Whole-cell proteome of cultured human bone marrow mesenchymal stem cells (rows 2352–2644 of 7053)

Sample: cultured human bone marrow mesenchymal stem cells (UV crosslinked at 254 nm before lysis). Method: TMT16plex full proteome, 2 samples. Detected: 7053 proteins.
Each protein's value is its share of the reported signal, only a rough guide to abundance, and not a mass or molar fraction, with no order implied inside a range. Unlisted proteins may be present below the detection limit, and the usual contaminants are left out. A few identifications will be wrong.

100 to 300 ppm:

| gene name | accession | description |
| --- | --- | --- |
| AKAP11 | Q9UKA4 | A-kinase anchor protein 11 |
| AKAP8L | Q9ULX6 | A-kinase anchor protein 8-like |
| ALDH16A1 | Q8IZ83 | Aldehyde dehydrogenase family 16 member A1 |
| ALG11 | Q2TAA5 | GDP-Man:Man(3)GlcNAc(2)-PP-Dol alpha-1,2-mannosyltransferase |
| ALG2 | Q9H553 | Alpha-1,3/1,6-mannosyltransferase ALG2 |
| ALG5 | Q9Y673 | Dolichyl-phosphate beta-glucosyltransferase |
| ANKHD1 | E9PDP5 | Ankyrin repeat and KH domain-containing protein 1 |
| ARHGAP5 | A0A0A0MSK6 | Rho GTPase-activating protein 5 |
| ARIH1 | Q9Y4X5 | E3 ubiquitin-protein ligase ARIH1 |
| ARL3 | P36405 | ADP-ribosylation factor-like protein 3 |
| ASH2L | F5H8F7 | Set1/Ash2 histone methyltransferase complex subunit ASH2 |
| ASNA1 | A0A087WXS7 |  |
| ATP2C1 | B4E2Q0 | Calcium-transporting ATPase |
| BRD2 | A0A0G2JK44 | Bromodomain-containing protein 2 |
| BRIX1 | Q8TDN6 | Ribosome biogenesis protein BRX1 homolog |
| CAB39 | Q9Y376 | Calcium-binding protein 39 |
| CAPN7 | Q9Y6W3 | Calpain-7 |
| CAPZA1 | P52907 | F-actin-capping protein subunit alpha-1 |
| CBX3 | Q13185 | Chromobox protein homolog 3 |
| CC2D1A | Q6P1N0 | Coiled-coil and C2 domain-containing protein 1A |
| CCDC90B | E9PKQ5 | Coiled-coil domain-containing protein 90B, mitochondrial |
| CEP290 | J3KNF5 | Centrosomal protein of 290 kDa |
| CLPB | Q9H078 | Mitochondrial disaggregase |
| COG5 | Q9UP83 | Conserved oligomeric Golgi complex subunit 5 |
| COG8 | H3BQV3 | Conserved oligomeric Golgi complex subunit 8 |
| CPSF3 | Q9UKF6 | Cleavage and polyadenylation specificity factor subunit 3 |
| CPSF7 | Q8N684 | Cleavage and polyadenylation specificity factor subunit 7 |
| CRYZL1 | O95825 | Quinone oxidoreductase-like protein 1 |
| CSNK2B | P67870 | Casein kinase II subunit beta |
| CTSA | P10619 | Lysosomal protective protein |
| CYC1 | P08574 | Cytochrome c1, heme protein, mitochondrial |
| CYRIB | Q9NUQ9 | CYFIP-related Rac1 interactor B |
| DCXR | J3KS22 | L-xylulose reductase |
| DDX19A | I3L0H8 | ATP-dependent RNA helicase DDX19A |
| DENND4C | Q5VZ89 | DENN domain-containing protein 4C |
| DHRS7B | A0A0C4DGQ8 | Dehydrogenase/reductase SDR family member 7B |
| DLGAP5 | Q15398 | Disks large-associated protein 5 |
| DNAAF5 | Q86Y56 | Dynein axonemal assembly factor 5 |
| DNAJB12 | J3KPS0 | DnaJ (Hsp40) homolog, subfamily B, member 12, isoform CRA_c |
| DNAJC11 | Q9NVH1 | DnaJ homolog subfamily C member 11 |
| DNM1 | A0A0D9SFB1 | Dynamin-1 |
| DPYD | Q12882 | Dihydropyrimidine dehydrogenase [NADP(+)] |
| EARS2 | H3BTB7 | Probable glutamate--tRNA ligase, mitochondrial |
| ECI1 | P42126 | Enoyl-CoA delta isomerase 1, mitochondrial |
| EHD3 | A0A0C4DH83 | EH domain-containing protein 3 |
| EIF2B4 | E7ERK9 | Translation initiation factor eIF-2B subunit delta |
| ENAH | A0A0U1RRM6 | Protein enabled homolog |
| ENSA | A6NMQ3 | Alpha-endosulfine |
| EPG5 | Q9HCE0 | Ectopic P granules protein 5 homolog |
| FSTL1 | Q12841 | Follistatin-related protein 1 |
| GBA | A0A0G2JLB3 | Glucosylceramidase |
| GCLC | P48506 | Glutamate--cysteine ligase catalytic subunit |
| GGCT | O75223 | Gamma-glutamylcyclotransferase |
| GIPC1 | O14908 | PDZ domain-containing protein GIPC1 |
| GIT2 | Q14161 | ARF GTPase-activating protein GIT2 |
| GTF2E2 | P29084 | Transcription initiation factor IIE subunit beta |
| GTF2F1 | P35269 | General transcription factor IIF subunit 1 |
| HDGFL2 | Q7Z4V5 | Hepatoma-derived growth factor-related protein 2 |
| HDGFRP3 | A0A024R216 | Hepatoma-derived growth factor, related protein 3, isoform CRA_a |
| HEATR5B | Q9P2D3 | HEAT repeat-containing protein 5B |
| HMBS | F5H345 | Porphobilinogen deaminase |
| HPCAL1 | P37235 | Hippocalcin-like protein 1 |
| KPNA6 | O60684 | Importin subunit alpha-7 |
| KRI1 | Q8N9T8 | Protein KRI1 homolog |
| LCMT1 | Q9UIC8 | Leucine carboxyl methyltransferase 1 |
| LEMD2 | Q8NC56 | LEM domain-containing protein 2 |
| LIG1 | F5GZ28 | DNA ligase |
| LPCAT2 | Q7L5N7 | Lysophosphatidylcholine acyltransferase 2 |
| MAP2K1 | Q02750 | Dual specificity mitogen-activated protein kinase kinase 1 |
| MAP3K4 | F5H538 | Mitogen-activated protein kinase kinase kinase 4 |
| MAP3K7 | O43318 | Mitogen-activated protein kinase kinase kinase 7 |
| MBD2 | Q9UBB5 | Methyl-CpG-binding domain protein 2 |
| MMUT | P22033 | Methylmalonyl-CoA mutase, mitochondrial |
| MPST | P25325 | 3-mercaptopyruvate sulfurtransferase |
| MRPL20 | Q9BYC9 | Large ribosomal subunit protein bL20m |
| MRPL21 | Q7Z2W9 | Large ribosomal subunit protein bL21m |
| MRPL45 | A0A087X2D5 | 39S ribosomal protein L45, mitochondrial |
| MSH3 | P20585 | DNA mismatch repair protein Msh3 |
| MTHFD2 | P13995 | Bifunctional methylenetetrahydrofolate dehydrogenase/cyclohydrolase, mitochondrial |
| MTIF2 | P46199 | Translation initiation factor IF-2, mitochondrial |
| NCAPG2 | Q86XI2 | Condensin-2 complex subunit G2 |
| NDUFS6 | O75380 | NADH dehydrogenase [ubiquinone] iron-sulfur protein 6, mitochondrial |
| NELFE | P18615 | Negative elongation factor E |
| NOC4L | Q9BVI4 | Nucleolar complex protein 4 homolog |
| NOTCH2 | Q04721 | Neurogenic locus notch homolog protein 2 |
| NRBP1 | Q9UHY1 | Nuclear receptor-binding protein |
| NUP85 | Q9BW27 | Nuclear pore complex protein Nup85 |
| OSBPL9 | Q96SU4 | Oxysterol-binding protein-related protein 9 |
| PAM16 | A0A0A6YYL4 | Coronin |
| PARN | O95453 | Poly(A)-specific ribonuclease PARN |
| PATL1 | Q86TB9 | Protein PAT1 homolog 1 |
| PCF11 | O94913 | Pre-mRNA cleavage complex 2 protein Pcf11 |
| PELP1 | Q8IZL8 | Proline-, glutamic acid- and leucine-rich protein 1 |
| PIN4 | Q9Y237 | Peptidyl-prolyl cis-trans isomerase NIMA-interacting 4 |
| PLD3 | Q8IV08 | 5'-3' exonuclease PLD3 |
| PLPBP | O94903 | Pyridoxal phosphate homeostasis protein |
| POGLUT3 | Q7Z4H8 | Protein O-glucosyltransferase 3 |
| POGZ | Q7Z3K3 | Pogo transposable element with ZNF domain |
| POLR3A | O14802 | DNA-directed RNA polymerase III subunit RPC1 |
| PPP1CA | P62136 | Serine/threonine-protein phosphatase PP1-alpha catalytic subunit |
| PPP1CB | P62140 | Serine/threonine-protein phosphatase PP1-beta catalytic subunit |
| PPP1R12C | K7EL81 | Protein phosphatase 1 regulatory subunit 12C |
| PRCC | Q92733 | Proline-rich protein PRCC |
| PTPN9 | A0A0A0MR09 | Tyrosine-protein phosphatase non-receptor type 9 |
| PXK | A0A0C4DG95 | PX domain-containing protein kinase-like protein |
| PYCR2 | Q96C36 | Pyrroline-5-carboxylate reductase 2 |
| QSOX2 | Q6ZRP7 | Sulfhydryl oxidase 2 |
| RAB3B | P20337 | Ras-related protein Rab-3B |
| RBM6 | P78332 | RNA-binding protein 6 |
| RCOR1 | Q9UKL0 | REST corepressor 1 |
| RHOG | P84095 | Rho-related GTP-binding protein RhoG |
| RPL29 | P47914 | Large ribosomal subunit protein eL29 |
| RRP7A | Q9Y3A4 | Ribosomal RNA-processing protein 7 homolog A |
| SAR1B | Q9Y6B6 | Small COPII coat GTPase SAR1B |
| SCAF11 | F8VXG7 | Protein SCAF11 |
| SCAMP1 | O15126 | Secretory carrier-associated membrane protein 1 |
| SCIN | Q9Y6U3 | Scinderin |
| SEPT11 | D6RER5 | Septin-11 |
| SGCD | Q92629 | Delta-sarcoglycan |
| SH3GLB2 | B7ZC38 | Endophilin-B2 |
| SLC1A5 | M0QXM4 | Neutral amino acid transporter B(0) |
| SMG8 | Q8ND04 | Nonsense-mediated mRNA decay factor SMG8 |
| SPG7 | Q9UQ90 | Mitochondrial inner membrane m-AAA protease component paraplegin |
| SPRYD4 | Q8WW59 | SPRY domain-containing protein 4 |
| SRGAP2 | O75044 | SLIT-ROBO Rho GTPase-activating protein 2 |
| SSR4 | P51571 | Translocon-associated protein subunit delta |
| STEAP1 | Q9UHE8 | STEAP1 protein |
| STOM | P27105 | Stomatin |
| STXBP3 | O00186 | Syntaxin-binding protein 3 |
| SUN1 | E9PHI4 | SUN domain-containing protein 1 |
| TARS2 | Q9BW92 | Threonine--tRNA ligase, mitochondrial |
| TBC1D2 | Q9BYX2 | TBC1 domain family member 2A |
| TBC1D23 | Q9NUY8 | TBC1 domain family member 23 |
| TBL3 | J3KNP2 | Transducin beta-like protein 3 |
| TCF25 | Q9BQ70 | Ribosome quality control complex subunit TCF25 |
| TDRD3 | Q9H7E2 | Tudor domain-containing protein 3 |
| THUMPD3 | Q9BV44 | tRNA (guanine(6)-N(2))-methyltransferase THUMP3 |
| TIMM44 | O43615 | Mitochondrial import inner membrane translocase subunit TIM44 |
| TMED5 | Q9Y3A6 | Transmembrane emp24 domain-containing protein 5 |
| TMEM263 | Q8WUH6 | Transmembrane protein 263 |
| TMEM33 | D6RAA6 | Transmembrane protein 33 |
| TMX2 | Q9Y320 | Thioredoxin-related transmembrane protein 2 |
| TPBG | Q13641 | Trophoblast glycoprotein |
| TRAM1 | G3XAN4 | Translocating chain-associated membrane protein 1 |
| TRIM33 | Q9UPN9 | E3 ubiquitin-protein ligase TRIM33 |
| TRIP6 | Q15654 | Thyroid receptor-interacting protein 6 |
| TRIR | Q9BQ61 | Telomerase RNA component interacting RNase |
| TRMT1 | Q9NXH9 | tRNA (guanine(26)-N(2))-dimethyltransferase |
| TRMT1L | Q7Z2T5 | tRNA (guanine(27)-N(2))-dimethyltransferase |
| TSPO | B1AH87 | Putative peripheral benzodiazepine receptor-related protein |
| UBA3 | Q8TBC4 | NEDD8-activating enzyme E1 catalytic subunit |
| UBE2Z | Q9H832 | Ubiquitin-conjugating enzyme E2 Z |
| UBFD1 | H3BRL3 | Ubiquitin domain-containing protein UBFD1 |
| UGGT2 | Q9NYU1 | UDP-glucose:glycoprotein glucosyltransferase 2 |
| UPF2 | Q9HAU5 | Regulator of nonsense transcripts 2 |
| USP48 | Q86UV5 | Ubiquitin carboxyl-terminal hydrolase 48 |
| VAPB | O95292 | Vesicle-associated membrane protein-associated protein B/C |
| VPS33B | Q9H267 | Vacuolar protein sorting-associated protein 33B |
| WASF2 | Q9Y6W5 | Actin-binding protein WASF2 |
| WDR5 | P61964 | WD repeat-containing protein 5 |
| YY1 | P25490 | Transcriptional repressor protein YY1 |

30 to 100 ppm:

| symbol | accession | name |
| --- | --- | --- |
| ACSS2 | Q9NR19 | Acetyl-coenzyme A synthetase, cytoplasmic |
| ADAM9 | Q13443 | Disintegrin and metalloproteinase domain-containing protein 9 |
| ADPGK | Q9BRR6 | ADP-dependent glucokinase |
| AIP | O00170 | AH receptor-interacting protein |
| AP3M1 | Q9Y2T2 | AP-3 complex subunit mu-1 |
| ARAP1 | Q96P48 | Arf-GAP with Rho-GAP domain, ANK repeat and PH domain-containing protein 1 |
| ARF3 | P61204 | ADP-ribosylation factor 3 |
| ARHGEF10 | O15013 | Rho guanine nucleotide exchange factor 10 |
| ARMCX1 | A0A087WTL2 | Armadillo repeat-containing X-linked protein 1 |
| CAMSAP1 | Q5T5Y3 | Calmodulin-regulated spectrin-associated protein 1 |
| CCDC9 | Q9Y3X0 | Coiled-coil domain-containing protein 9 |
| CD46 | P15529 | Membrane cofactor protein |
| CDK2 | G3V5T9 | Cyclin-dependent kinase 2 |
| CDKN2AIP | Q9NXV6 | CDKN2A-interacting protein |
| CETN2 | P41208 | Centrin-2 |
| CHD8 | Q9HCK8 | Chromodomain-helicase-DNA-binding protein 8 |
| CLEC16A | Q2KHT3 | Protein CLEC16A |
| CLNS1A | E9PMI6 | Methylosome subunit pICln |
| CNOT10 | Q9H9A5 | CCR4-NOT transcription complex subunit 10 |
| COG6 | Q9Y2V7 | Conserved oligomeric Golgi complex subunit 6 |
| CPOX | P36551 | Oxygen-dependent coproporphyrinogen-III oxidase, mitochondrial |
| CPT1A | P50416 | Carnitine O-palmitoyltransferase 1, liver isoform |
| DAZAP1 | K7EK33 | DAZ-associated protein 1 |
| DCUN1D1 | Q96GG9 | DCN1-like protein 1 |
| DNAJC10 | Q8IXB1 | DnaJ homolog subfamily C member 10 |
| DUT | P33316 | Deoxyuridine 5'-triphosphate nucleotidohydrolase, mitochondrial |
| ECH1 | Q13011 | Delta(3,5)-Delta(2,4)-dienoyl-CoA isomerase, mitochondrial |
| EXOC6B | A0A0U1RRB6 | Exocyst complex component 6B |
| EXOSC8 | Q96B26 | Exosome complex component RRP43 |
| FBXO3 | E9PJM3 | F-box only protein 3 |
| FECH | P22830 | Ferrochelatase, mitochondrial |
| FHL3 | Q13643 | Four and a half LIM domains protein 3 |
| GABPA | Q06546 | GA-binding protein alpha chain |
| GALE | Q14376 | UDP-glucose 4-epimerase |
| GCC1 | Q96CN9 | GRIP and coiled-coil domain-containing protein 1 |
| GNL1 | P36915 | Guanine nucleotide-binding protein-like 1 |
| GRHPR | Q9UBQ7 | Glyoxylate reductase/hydroxypyruvate reductase |
| GYG1 | P46976 | Glycogenin-1 |
| HEXIM1 | O94992 | Protein HEXIM1 |
| HLTF | A0A0C4DGA6 | Helicase-like transcription factor |
| HMMR | O75330 | Hyaluronan mediated motility receptor |
| IKBKB | O14920 | Inhibitor of nuclear factor kappa-B kinase subunit beta |
| ILKAP | Q9H0C8 | Integrin-linked kinase-associated serine/threonine phosphatase 2C |
| INTS6 | Q9UL03 | Integrator complex subunit 6 |
| ISCU | B3KQ30 | Iron-sulfur cluster assembly enzyme ISCU, mitochondrial |
| ITGA1 | P56199 | Integrin alpha-1 |
| IVD | A0A0A0MT83 | Isovaleryl-CoA dehydrogenase, mitochondrial |
| JAK1 | P23458 | Tyrosine-protein kinase JAK1 |
| KEAP1 | Q14145 | Kelch-like ECH-associated protein 1 |
| L3HYPDH | Q96EM0 | Trans-3-hydroxy-L-proline dehydratase |
| LANCL1 | E9PHS0 | LanC-like protein 1 |
| LEMD3 | Q9Y2U8 | Inner nuclear membrane protein Man1 |
| LYPLA1 | A0A087X1K9 | Acyl-protein thioesterase 1 |
| MACROH2A2 | Q9P0M6 | Core histone macro-H2A.2 |
| MAGT1 | A0A087WU53 | Magnesium transporter protein 1 |
| MDC1 | Q14676 | Mediator of DNA damage checkpoint protein 1 |
| MIPEP | Q99797 | Mitochondrial intermediate peptidase |
| MKRN2 | C9J494 | Probable E3 ubiquitin-protein ligase makorin-2 |
| MRPL9 | Q9BYD2 | Large ribosomal subunit protein bL9m |
| MRPS16 | Q9Y3D3 | Small ribosomal subunit protein bS16m |
| MRPS5 | P82675 | Small ribosomal subunit protein uS5m |
| MRPS7 | J3QLS3 | 28S ribosomal protein S7, mitochondrial |
| NACC1 | Q96RE7 | Nucleus accumbens-associated protein 1 |
| NDUFA7 | O95182 | NADH dehydrogenase [ubiquinone] 1 alpha subcomplex subunit 7 |
| NDUFS4 | O43181 | NADH dehydrogenase [ubiquinone] iron-sulfur protein 4, mitochondrial |
| NECAP2 | Q9NVZ3 | Adaptin ear-binding coat-associated protein 2 |
| NEDD1 | Q8NHV4 | Protein NEDD1 |
| NFS1 | Q9Y697 | Cysteine desulfurase |
| NIPSNAP1 | Q9BPW8 | Protein NipSnap homolog 1 |
| NUB1 | H3BM14 | NEDD8 ultimate buster 1 |
| NUP37 | Q8NFH4 | Nucleoporin Nup37 |
| OXSR1 | O95747 | Serine/threonine-protein kinase OSR1 |
| PARVB | Q9HBI1 | Beta-parvin |
| PEX14 | O75381 | Peroxisomal membrane protein PEX14 |
| PEX3 | P56589 | Peroxisomal biogenesis factor 3 |
| PI4KB | A0A0B4J1S8 | Phosphatidylinositol 4-kinase beta |
| PIK3R1 | P27986 | Phosphatidylinositol 3-kinase regulatory subunit alpha |
| PPM1A | P35813 | Protein phosphatase 1A |
| PPP1R13L | Q8WUF5 | RelA-associated inhibitor |
| PPP1R8 | Q12972 | Nuclear inhibitor of protein phosphatase 1 |
| PPP2R2A | P63151 | Serine/threonine-protein phosphatase 2A 55 kDa regulatory subunit B alpha isoform |
| PPP4R3A | Q6IN85 | Serine/threonine-protein phosphatase 4 regulatory subunit 3A |
| PSPH | C9JBI3 | Phosphoserine phosphatase |
| RAB6A | P20340 | Ras-related protein Rab-6A |
| RABL6 | Q3YEC7 | Rab-like protein 6 |
| RAD23B | P54727 | UV excision repair protein RAD23 homolog B |
| RBBP6 | Q7Z6E9 | E3 ubiquitin-protein ligase RBBP6 |
| RBM15 | A0A087WWP4 | Putative RNA-binding protein 15 |
| RFTN1 | Q14699 | Raftlin |
| RNASEH2A | O75792 | Ribonuclease H2 subunit A |
| RNMT | O43148 | mRNA cap guanine-N(7) methyltransferase |
| RPS12 | P25398 | Small ribosomal subunit protein eS12 |
| RRAGA | Q7L523 | Ras-related GTP-binding protein A |
| SAMHD1 | Q9Y3Z3 | Deoxynucleoside triphosphate triphosphohydrolase SAMHD1 |
| SEC14L1 | Q92503 | SEC14-like protein 1 |
| SETDB1 | E9PRF4 | Histone-lysine N-methyltransferase SETDB1 |
| SLC12A2 | P55011 | Solute carrier family 12 member 2 |
| SLIRP | Q9GZT3 | SRA stem-loop-interacting RNA-binding protein, mitochondrial |
| SMARCA1 | B7ZLQ5 | Probable global transcription activator SNF2L1 |
| SMC5 | Q8IY18 | Structural maintenance of chromosomes protein 5 |
| SNF8 | Q96H20 | Vacuolar-sorting protein SNF8 |
| SNRPB2 | P08579 | U2 small nuclear ribonucleoprotein B'' |
| SNX18 | Q96RF0 | Sorting nexin-18 |
| SNX4 | O95219 | Sorting nexin-4 |
| SOD2 | A0A0C4DFU2 | Superoxide dismutase |
| SP100 | P23497 | Nuclear autoantigen Sp-100 |
| SPECC1 | Q5M775 | Cytospin-B |
| STK38 | Q15208 | Serine/threonine-protein kinase 38 |
| STX4 | Q12846 | Syntaxin-4 |
| SUGP1 | Q8IWZ8 | SURP and G-patch domain-containing protein 1 |
| TAP2 | X5CMH5 | Antigen peptide transporter 2 |
| TBC1D17 | Q9HA65 | TBC1 domain family member 17 |
| TGFB1I1 | O43294 | Transforming growth factor beta-1-induced transcript 1 protein |
| TIMM23 | O14925 | Mitochondrial import inner membrane translocase subunit Tim23 |
| TMEM109 | Q9BVC6 | Voltage-gated monoatomic cation channel TMEM109 |
| TRAPPC11 | Q7Z392 | Trafficking protein particle complex subunit 11 |
| TRPS1 | Q9UHF7 | Zinc finger transcription factor Trps1 |
| TSNAX | Q99598 | Translin-associated protein X |
| TTN | Q8WZ42 | Titin |
| TUBB4B | P68371 | Tubulin beta-4B chain |
| TUBG1 | P23258 | Tubulin gamma-1 chain |
| UBE2I | B0QYN7 | SUMO-conjugating enzyme |
| UBE4A | Q14139 | Ubiquitin conjugation factor E4 A |
| USP13 | Q92995 | Ubiquitin carboxyl-terminal hydrolase 13 |
| VPS25 | Q9BRG1 | Vacuolar protein-sorting-associated protein 25 |
| VPS45 | Q9NRW7 | Vacuolar protein sorting-associated protein 45 |
| VPS4A | Q9UN37 | Vacuolar protein sorting-associated protein 4A |
| WDFY1 | Q8IWB7 | WD repeat and FYVE domain-containing protein 1 |
| WDR35 | Q9P2L0 | WD repeat-containing protein 35 |
| WDR4 | P57081 | tRNA (guanine-N(7)-)-methyltransferase non-catalytic subunit WDR4 |
| ZC3H7B | Q9UGR2 | Zinc finger CCCH domain-containing protein 7B |
| ZZEF1 | O43149 | Zinc finger ZZ-type and EF-hand domain-containing protein 1 |